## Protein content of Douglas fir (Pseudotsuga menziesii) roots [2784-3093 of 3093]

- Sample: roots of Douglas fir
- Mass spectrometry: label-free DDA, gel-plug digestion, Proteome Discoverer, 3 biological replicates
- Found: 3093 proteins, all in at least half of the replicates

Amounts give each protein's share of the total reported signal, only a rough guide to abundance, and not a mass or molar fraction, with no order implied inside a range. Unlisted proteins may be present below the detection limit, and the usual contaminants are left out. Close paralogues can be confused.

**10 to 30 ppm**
- PSME_00000580-RA (clustered mitochondria protein-like isoform X2)
- PSME_00000790-RA (cullin-4)
- PSME_00001081-RA (porphobilinogen deaminase, chloroplastic-like isoform X3)
- PSME_00002570-RA (transcription factor BTF3 homolog 4)
- PSME_00003586-RA (probable phosphoribosylformylglycinamidine synthase, chloroplastic/mitochondrial)
- PSME_00004269-RA (importin-9)
- PSME_00006949-RA (translational activator GCN1-like isoform X1)
- PSME_00007733-RA (partner of Y14 and mago)
- PSME_00008088-RA (LOW QUALITY PROTEIN: probable alanine--tRNA ligase, chloroplastic)
- PSME_00010402-RA (serine carboxypeptidase-like 42)
- PSME_00010464-RA (serine/arginine-rich-splicing factor SR34-like)
- PSME_00010506-RA (cathepsin B-like)
- PSME_00013351-RA (chaperonin 60 subunit beta 2, chloroplastic isoform X2)
- PSME_00015945-RA (beta-amylase 1, chloroplastic)
- PSME_00018601-RA (40S ribosomal protein S25-2-like)
- PSME_00019467-RA (splicing factor U2af large subunit B-like isoform X2)
- PSME_00020382-RA (outer envelope pore protein 16, chloroplastic)
- PSME_00024205-RA (glucose-1-phosphate adenylyltransferase large subunit 1)
- PSME_00025231-RA (actin)
- PSME_00027325-RA (alanine--tRNA ligase-like)
- PSME_00028415-RA (translational activator GCN1)
- PSME_00032976-RA (putative quinone-oxidoreductase homolog, chloroplastic)
- PSME_00037349-RA (spartin-like)
- PSME_00048425-RA (peptidyl-prolyl cis-trans isomerase CYP28, chloroplastic isoform X1)
- PSME_00048485-RA (peroxiredoxin-2F, mitochondrial isoform X1)
- PSME_00055770-RA (leucine-rich repeat extensin-like protein 4)

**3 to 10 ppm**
- PSME_00000020-RA (NAD(P)-binding Rossmann-fold superfamily protein isoform 1)
- PSME_00000085-RA (DNA polymerase epsilon subunit C)
- PSME_00000267-RA (xylose isomerase)
- PSME_00000378-RA (calponin homology domain-containing protein DDB_G0272472)
- PSME_00000402-RA (protease Do-like 5, chloroplastic)
- PSME_00000426-RA (ribosome biogenesis protein NSA1)
- PSME_00000494-RA (probable aminotransferase TAT2 isoform X2)
- PSME_00000557-RA (vacuolar-processing enzyme)
- PSME_00000872-RA (mitochondrial fission 1 protein A)
- PSME_00001372-RA (heterogeneous nuclear ribonucleoprotein 1-like)
- PSME_00001699-RA (probable acyl-activating enzyme 1, peroxisomal)
- PSME_00001722-RA (probable rhamnogalacturonate lyase B)
- PSME_00001826-RA (GMP synthase)
- PSME_00001916-RA (thiol protease aleurain-like)
- PSME_00001975-RA (catalase isozyme 1-like)
- PSME_00002052-RA (Polymerase/histidinol phosphatase-like)
- PSME_00002208-RA (lipoxygenase isoform X1)
- PSME_00002244-RA (Localized to the inner membrane of the chloroplast)
- PSME_00002333-RA (probable carboxylesterase 15)
- PSME_00002379-RA (protein PAT1 homolog 1-like isoform X1)
- PSME_00002506-RA (intracellular hyaluronan-binding protein 4 isoform X1)
- PSME_00002523-RA (V-type proton ATPase subunit a3)
- PSME_00002590-RA (4-hydroxy-tetrahydrodipicolinate synthase, chloroplastic-like)
- PSME_00002595-RA (3-methyl-2-oxobutanoate hydroxymethyltransferase 1, mitochondrial-like)
- PSME_00002662-RA (60S ribosomal export protein NMD3)
- PSME_00002665-RA (poly)
- PSME_00002768-RA (5-methyltetrahydropteroyltriglutamate--homocysteine methyltransferase 1)
- PSME_00002769-RA (5-methyltetrahydropteroyltriglutamate--homocysteine methyltransferase 1-like)
- PSME_00002845-RA (protein SRG1)
- PSME_00003012-RA (ABC transporter C family member 2)
- PSME_00003132-RA (stem-specific protein TSJT1)
- PSME_00003288-RA (CCR4-NOT transcription complex subunit 1-like)
- PSME_00003381-RA (senescence/dehydration-associated protein)
- PSME_00003390-RA (catalase isozyme 1-like)
- PSME_00003670-RA (galactose oxidase)
- PSME_00003701-RA (probable linoleate 9S-lipoxygenase 5 isoform X1)
- PSME_00003888-RA (ER membrane protein complex subunit 1)
- PSME_00004165-RA (eukaryotic translation initiation factor 4G-like)
- PSME_00004225-RA (probable pre-mRNA-splicing factor ATP-dependent RNA helicase)
- PSME_00004319-RA (probable phenylalanine--tRNA ligase beta subunit)
- PSME_00004541-RA (Purple acid phosphatase precursor, putative)
- PSME_00004761-RA (salicylate carboxymethyltransferase)
- PSME_00004962-RA (anthocyanidin reductase)
- PSME_00005179-RA (beta-glucosidase 44-like)
- PSME_00005403-RA
- PSME_00005463-RA (extensin)
- PSME_00005486-RA (E3 UFM1-protein ligase 1 homolog isoform X2)
- PSME_00006308-RA (nuclear cap-binding protein subunit 1)
- PSME_00006764-RA (short-chain dehydrogenase reductase 2a-like)
- PSME_00006819-RA (purple acid phosphatase 23)
- PSME_00006929-RA (ras-related protein RABD1)
- PSME_00007262-RA (bilirubin oxidase-like)
- PSME_00007276-RA (polyribonucleotide nucleotidyltransferase 2, mitochondrial)
- PSME_00007553-RA (GTP-binding protein YPTM2)
- PSME_00007711-RA (regulator of nonsense transcripts 1 homolog)
- PSME_00008044-RA (ubiquitin carboxyl-terminal hydrolase 12 isoform X2)
- PSME_00008057-RA (zeta-carotene desaturase, chloroplastic/chromoplastic)
- PSME_00008322-RA (probable pectinesterase/pectinesterase inhibitor 51)
- PSME_00008869-RA (linoleate 9S-lipoxygenase 5, chloroplastic-like)
- PSME_00009133-RA (ATP-dependent DNA helicase 2 subunit KU80)
- PSME_00009289-RA (protochlorophyllide reductase)
- PSME_00009433-RA (histone H2B)
- PSME_00009478-RA (mannan endo-1,4-beta-mannosidase 6)
- PSME_00009806-RA (zeaxanthin epoxidase, chloroplastic-like)
- PSME_00010153-RA
- PSME_00010463-RA (putative cell division cycle ATPase)
- PSME_00010686-RA (serine/threonine-protein phosphatase PP1)
- PSME_00011219-RA (Interactor of constitutive active ROPs 2)
- PSME_00011285-RA (LOW QUALITY PROTEIN: elongation factor Tu GTP-binding domain-containing protein 1)
- PSME_00011464-RA (mitogen-activated protein kinase 1-like)
- PSME_00011513-RA (polyadenylate-binding protein 2)
- PSME_00011723-RA (protein trichome birefringence-like 2)
- PSME_00012344-RA (cysteine proteinase 15A)
- PSME_00012408-RA (DNA-directed RNA polymerase I subunit rpa49)
- PSME_00012432-RA (LOW QUALITY PROTEIN: late embryogenesis abundant protein D-34)
- PSME_00012519-RA (cell division control protein 2 homolog)
- PSME_00012694-RA (bifunctional glutamate/proline--tRNA ligase-like isoform X2)
- PSME_00012895-RA (purple acid phosphatase 15)
- PSME_00013056-RA (cleavage and polyadenylation specificity factor subunit 3-I)
- PSME_00013335-RA (signal peptide peptidase 1-like)
- PSME_00013419-RA (dirigent protein 22-like)
- PSME_00013700-RA (probable receptor-like protein kinase At1g67000 isoform X2)
- PSME_00013998-RA (protein transport protein Sec24-like At4g32640 isoform X2)
- PSME_00014297-RA (topless-related protein 1 isoform X1)
- PSME_00015253-RA (26S proteasome non-ATPase regulatory subunit 13 homolog B)
- PSME_00015277-RA (L-arabinokinase)
- PSME_00015393-RA (coatomer subunit beta-1)
- PSME_00015864-RA (YTH domain-containing family protein 1 isoform X1)
- PSME_00015867-RA (serine/arginine-rich-splicing factor SR34)
- PSME_00016087-RA (thaumatin-like protein)
- PSME_00016277-RA (ubiquinol oxidase 1a, mitochondrial-like)
- PSME_00016489-RA
- PSME_00016529-RA (probable LRR receptor-like serine/threonine-protein kinase At5g48740-like isoform X1)
- PSME_00016833-RA (probable nucleoredoxin 2 isoform X1)
- PSME_00017506-RA (branchpoint-bridging protein-like)
- PSME_00017572-RA (splicing factor U2af large subunit A isoform X3)
- PSME_00017619-RA (caffeic acid 3-O-methyltransferase-like)
- PSME_00017628-RA (H/ACA ribonucleoprotein complex subunit 2-like protein)
- PSME_00017665-RA (serine--glyoxylate aminotransferase)
- PSME_00018097-RA (ankyrin repeat domain-containing protein 2)
- PSME_00018336-RA (alpha-galactosidase)
- PSME_00018453-RA (flowering time control protein FCA-like isoform X5)
- PSME_00019428-RA (probable nucleolar protein 5-2)
- PSME_00019776-RA (aspartic proteinase nepenthesin-1-like)
- PSME_00019896-RA (tRNA (guanine-N(7)-)-methyltransferase)
- PSME_00019983-RA (glucan endo-1,3-beta-glucosidase, acidic isoform-like)
- PSME_00019987-RA (zinc finger protein GIS2)
- PSME_00020007-RA (haloacid dehalogenase-like hydrolase family protein)
- PSME_00020560-RA (flowering time control protein FCA isoform X4)
- PSME_00020574-RA (fasciclin-like arabinogalactan protein 4)
- PSME_00020679-RA (glutamate--tRNA ligase, cytoplasmic)
- PSME_00021218-RA (glucan endo-1,3-beta-glucosidase 12)
- PSME_00021291-RA (phosphoenolpyruvate carboxylase 4-like)
- PSME_00021543-RA (serine carboxypeptidase 1)
- PSME_00022532-RA (not_annotated)
- PSME_00022970-RA (superkiller viralicidic activity 2-like 2)
- PSME_00023026-RA (6-phosphofructo-2-kinase/fructose-2,6-bisphosphatase isoform X1)
- PSME_00023563-RA (Core-2/I-branching beta-1,6-N-acetylglucosaminyltransferase family protein)
- PSME_00023988-RA (protein MOTHER of FT and TF 1)
- PSME_00024118-RA (Rubredoxin family protein)
- PSME_00024264-RA (1,4-alpha-glucan-branching enzyme 1, chloroplastic/amyloplastic-like isoform X1)
- PSME_00025038-RA (abietadienol/abietadienal oxidase-like)
- PSME_00025197-RA (protein notum homolog)
- PSME_00025526-RA (alcohol dehydrogenase-like 4)
- PSME_00025735-RA (50S ribosomal protein L11, chloroplastic isoform X2)
- PSME_00025818-RA (CTP synthase-like isoform X1)
- PSME_00026747-RA (Sucrose phosphate synthase 3F isoform 5)
- PSME_00026913-RA (Cultured cell, putative isoform 1)
- PSME_00026931-RA (beta-galactosidase 3 isoform X2)
- PSME_00026943-RA (late embryogenesis abundant protein D-34-like)
- PSME_00027127-RA (RNA-binding protein 47-like)
- PSME_00027753-RA (dihydroorotase, mitochondrial-like isoform X1)
- PSME_00027907-RA (elongation factor P-like)
- PSME_00028017-RA (2-alkenal reductase (NADP(+)-dependent)-like)
- PSME_00029411-RA (subtilisin-like protease SBT3.5)
- PSME_00029479-RA (nephrocystin-3)
- PSME_00029755-RA (LOW QUALITY PROTEIN: AMP deaminase)
- PSME_00030246-RA (intron-binding protein aquarius isoform X1)
- PSME_00030653-RA (not_annotated)
- PSME_00030736-RA (xyloglucan endotransglucosylase/hydrolase protein 9)
- PSME_00030822-RA (peptide-N4-(N-acetyl-beta-glucosaminyl)asparagine amidase A-like isoform X2)
- PSME_00030829-RA (indole-3-acetic acid-amido synthetase GH3.6)
- PSME_00030982-RA (probable acyl-CoA dehydrogenase IBR3)
- PSME_00031431-RA (U3 small nucleolar RNA-associated protein 18 homolog)
- PSME_00031473-RA (clathrin interactor EPSIN 2 isoform X3)
- PSME_00031488-RA (indole-3-acetate O-methyltransferase 1-like)
- PSME_00032232-RA (glutathione-dependent formaldehyde dehydrogenase)
- PSME_00032338-RA (aldehyde dehydrogenase family 3 member H1-like)
- PSME_00032646-RA (serine/threonine-protein kinase 24 isoform X2)
- PSME_00032680-RA (late embryogenesis abundant protein D-34-like)
- PSME_00032714-RA (Fatty acid amide hydrolase)
- PSME_00033377-RA (tubulin-folding cofactor E)
- PSME_00033818-RA (monocopper oxidase-like protein SKU5)
- PSME_00033945-RA (aspartic proteinase nepenthesin-2)
- PSME_00034041-RA (5-methyltetrahydropteroyltriglutamate--homocysteine methyltransferase)
- PSME_00034048-RA (22.0 kDa class IV heat shock protein-like)
- PSME_00034191-RA (peroxidase 4-like)
- PSME_00034306-RA (yth domain-containing protein, putative)
- PSME_00034362-RA (probable histone H2A.5)
- PSME_00034908-RA (probable methyltransferase PMT26)
- PSME_00034990-RA (zinc finger CCCH domain-containing protein 14-like)
- PSME_00035192-RA (GPN-loop GTPase 1 homolog isoform X2)
- PSME_00035440-RA (ubiquitin-like modifier-activating enzyme 5 isoform X1)
- PSME_00035579-RA (probable linoleate 9S-lipoxygenase 5)
- PSME_00035873-RA (linoleate 13S-lipoxygenase 3-1, chloroplastic-like)
- PSME_00036010-RA (heme-binding-like protein At3g10130, chloroplastic)
- PSME_00036372-RA (Senescence/dehydration-associated protein-like protein)
- PSME_00036389-RA (RNA-binding protein FUS)
- PSME_00036722-RA (probable linoleate 9S-lipoxygenase 5)
- PSME_00036909-RA (protein EXORDIUM-like 1)
- PSME_00037343-RA (17.8 kDa class I heat shock protein-like)
- PSME_00037608-RA (small glutamine-rich tetratricopeptide repeat-containing protein-like)
- PSME_00037614-RA (BAHD acyltransferase DCR)
- PSME_00037794-RA (germin-like protein subfamily 1 member 13-like)
- PSME_00037947-RA (two-on-two hemoglobin-3)
- PSME_00038382-RA (PLASMODESMATA CALLOSE-BINDING PROTEIN 4)
- PSME_00038561-RA (phosphoglycerate kinase)
- PSME_00038945-RA (UPF0603 protein At1g54780, chloroplastic)
- PSME_00039273-RA (glutathione S-transferase F10-like)
- PSME_00039623-RA (ribulose-1,5 bisphosphate carboxylase/oxygenase large subunit N-methyltransferase, chloroplastic)
- PSME_00039947-RA (translation initiation factor eIF-2B subunit delta)
- PSME_00040042-RA (heat shock cognate 70 kDa protein 2)
- PSME_00040095-RA (long-chain-alcohol oxidase FAO4A-like)
- PSME_00040602-RA (short-chain dehydrogenase reductase 2a-like isoform 1)
- PSME_00040603-RA (short-chain dehydrogenase reductase 2a-like)
- PSME_00040688-RA (serine/arginine-rich splicing factor RSZ22A-like isoform X1)
- PSME_00040978-RA (UDP-glycosyltransferase 74F1-like)
- PSME_00040985-RA (stress-related protein)
- PSME_00041149-RA (pyrophosphate-energized vacuolar membrane proton pump-like)
- PSME_00041217-RA (pumilio homolog 2-like)
- PSME_00041528-RA (zeaxanthin epoxidase, chloroplastic isoform X3)
- PSME_00041841-RA ((R,S)-reticuline 7-O-methyltransferase-like)
- PSME_00041933-RA (probable bifunctional riboflavin biosynthesis protein RIBA 1, chloroplastic)
- PSME_00041964-RA (probable tocopherol O-methyltransferase, chloroplastic)
- PSME_00042093-RA (short-chain dehydrogenase reductase 2a-like)
- PSME_00042511-RA (Thioredoxin)
- PSME_00042573-RA (ras-related protein RABC1)
- PSME_00043045-RA (12-oxophytodienoate reductase 2-like isoform X1)
- PSME_00044127-RA (non-specific phospholipase C4 isoform X2)
- PSME_00044806-RA (thioredoxin X, chloroplastic)
- PSME_00044892-RA (splicing factor 3B subunit 3)
- PSME_00045097-RA (glucan endo-1,3-beta-glucosidase 3 isoform X2)
- PSME_00045631-RA (NAD(P)-binding Rossmann-fold superfamily protein)
- PSME_00045839-RA (protein YLS2-like)
- PSME_00045964-RA (isoflavone reductase-like protein)
- PSME_00046222-RA (DEAD-box ATP-dependent RNA helicase 24-like)
- PSME_00046521-RA (ribonuclease 1-like)
- PSME_00046546-RA (geranylgeranyl diphosphate reductase, chloroplastic)
- PSME_00046667-RA (peroxidase 21)
- PSME_00046790-RA (serine decarboxylase-like)
- PSME_00047311-RA (GDSL esterase/lipase At1g28570-like isoform X3)
- PSME_00047374-RA (Putative arsenical pump-driving ATPase)
- PSME_00047514-RA (non-specific lipid-transfer protein 4)
- PSME_00048060-RA (not_annotated)
- PSME_00048140-RA (peroxidase 12-like)
- PSME_00048393-RA (tRNA pseudouridine synthase A, mitochondrial-like)
- PSME_00048429-RA (magnesium-protoporphyrin IX monomethyl ester)
- PSME_00048616-RA (histone deacetylase 19)
- PSME_00048638-RA (peroxidase 5-like)
- PSME_00048886-RA (E3 ubiquitin ligase)
- PSME_00049328-RA (peroxidase 4-like)
- PSME_00049782-RA (protein STABILIZED1)
- PSME_00050139-RA (protein HOTHEAD-like)
- PSME_00050770-RA (caffeic acid 3-O-methyltransferase)
- PSME_00051116-RA (delta(3,5)-Delta(2,4)-dienoyl-CoA isomerase, mitochondrial-like)
- PSME_00051561-RA (trehalose phosphate synthase)
- PSME_00052480-RA (scopoletin glucosyltransferase)
- PSME_00052508-RA (protein PSP2)
- PSME_00053276-RA (heterogeneous nuclear ribonucleoprotein 1-like)
- PSME_00053340-RA (alpha,alpha-trehalose-phosphate synthase)
- PSME_00053489-RA (Uncharacterized protein isoform 2)
- PSME_00054504-RA (Heterodimeric geranylgeranyl pyrophosphate synthase small subunit)
- PSME_00054702-RA (benzyl alcohol O-benzoyltransferase-like)
- PSME_00055005-RA (DNA-directed RNA polymerases IV and V subunit 2)
- PSME_00055208-RA (not_annotated)
- PSME_00055362-RA (glutathione S-transferase U17-like)
- PSME_00055465-RA (dihydropyrimidinase)
- PSME_00055648-RA (small heat shock protein, chloroplastic-like)
- PSME_00056122-RA (aspartic proteinase nepenthesin-2-like)
- PSME_00056259-RA (putative DNA-binding protein ESCAROLA)
- PSME_00056311-RA (UDP-glycosyltransferase 73C3)
- PSME_00056369-RA (50S ribosomal protein L6, chloroplastic-like)
- PSME_00056928-RA (disease resistance response protein 206-like)
- PSME_00057057-RA (serine carboxypeptidase-like enzyme)

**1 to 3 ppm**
- PSME_00000873-RA (DNA-directed RNA polymerase II subunit 1)
- PSME_00000912-RA (2-oxoisovalerate dehydrogenase subunit beta 1, mitochondrial isoform X1)
- PSME_00001062-RA (aspartate carbamoyltransferase, chloroplastic)
- PSME_00001208-RA (xyloglucan endotransglucosylase/hydrolase protein 9)
- PSME_00001274-RA (arginine/serine-rich-splicing factor RSP41-like isoform X1)
- PSME_00002125-RA (187-kDa microtubule-associated protein AIR9 isoform X1)
- PSME_00002287-RA (glucose-1-phosphate adenylyltransferase large subunit 1)
- PSME_00003703-RA (lipoxygenase)
- PSME_00003901-RA (symplekin-like isoform X3)
- PSME_00003906-RA (D-glycerate 3-kinase, chloroplastic)
- PSME_00004321-RA (probable phenylalanine--tRNA ligase beta subunit)
- PSME_00006060-RA (nudix hydrolase 19, chloroplastic)
- PSME_00007346-RA (DNA-directed RNA polymerase II subunit RPB2)
- PSME_00010306-RA (phosphoenolpyruvate carboxykinase)
- PSME_00012746-RA (uninformative)
- PSME_00012870-RA (Coatomer subunit beta-1)
- PSME_00014943-RA (endoglucanase 3-like isoform X1)
- PSME_00015334-RA (probable mannitol dehydrogenase isoform X2)
- PSME_00016661-RA (EXORDIUM like 2)
- PSME_00016862-RA (histone acetyltransferase HAC1)
- PSME_00018133-RA (phosphatidate phosphatase LPIN2-like)
- PSME_00019854-RA (lipase-like PAD4)
- PSME_00021855-RA (7-deoxyloganetin glucosyltransferase)
- PSME_00026768-RA (prolyl endopeptidase-like)
- PSME_00029857-RA (acid phosphatase 1-like)
- PSME_00032632-RA (Elongation factor Ts)
- PSME_00034295-RA (not_annotated)
- PSME_00036218-RA (RNA polymerase II-associated protein 3 isoform X2)
- PSME_00043821-RA (geranylgeranyl transferase type-2 subunit alpha)
- PSME_00044099-RA (RNA-binding protein PNO1)
- PSME_00050097-RA (mitogen-activated protein kinase homolog NTF6)
- PSME_00051424-RA (Non-specific phospholipase C2)
- PSME_00052158-RA (glutathione S-transferase U17-like)
- PSME_00053525-RA (aspartic proteinase nepenthesin-2-like)
- PSME_00053828-RA (histone H1-like)
- PSME_00053853-RA (ABA-inducible protein PHV A1-like)
- PSME_00054997-RA (BAHD acyltransferase DCR)
- PSME_00055851-RA (SWI/SNF complex component SNF12 homolog)
- PSME_00056043-RA (BAHD acyltransferase DCR)

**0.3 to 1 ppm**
- PSME_00033200-RA (peroxidase 12-like)